== Rattus norvegicus Nppa Natriuretic peptides A [P01161] ==

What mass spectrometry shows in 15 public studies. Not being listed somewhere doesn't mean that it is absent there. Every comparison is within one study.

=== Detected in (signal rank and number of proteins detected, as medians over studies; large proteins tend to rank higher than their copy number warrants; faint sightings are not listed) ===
• left atrium  rank 78 of 5600 (1 study)
• right atrium  rank 92 of 5700 (1 study)
• atrial cardiomyocytes  rank 100 of 4400 (1 study)
• cardiomyocytes  rank 600 of 4000 (3 studies, 250 to 1200)
• right ventricle  rank 1100 of 5300 (1 study)
• heart  rank 1000 of 4000 (7 studies, 49 to 2200)
• cardiac fibroblasts  rank 1400 of 2800 (1 study)
• heart ventricle  rank 1500 of 2100 (1 study)
• heart left ventricle  rank 2300 of 3900 (1 study)

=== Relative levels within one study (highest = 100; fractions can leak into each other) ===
• left atrium 100, right atrium 87, right ventricle 3, left ventricle 1
• heart 100

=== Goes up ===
• 15 days vs day of myocardial infarction, untreated [heart tissue of rats]: quantified only in MI day 15 (n=3)

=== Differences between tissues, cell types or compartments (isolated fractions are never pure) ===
• cardiac fibroblasts vs cardiomyocytes [Rattus norvegicus]: 4.8x lower (n=3)
• left atrium vs left ventricle [heart tissue of rats]: 96x higher (n=3)
• right atrium vs right ventricle [heart tissue of rats]: 25x higher (n=3)
• skeletal muscle vs heart [Rattus norvegicus]: quantified only in heart (n=8, technical repeats)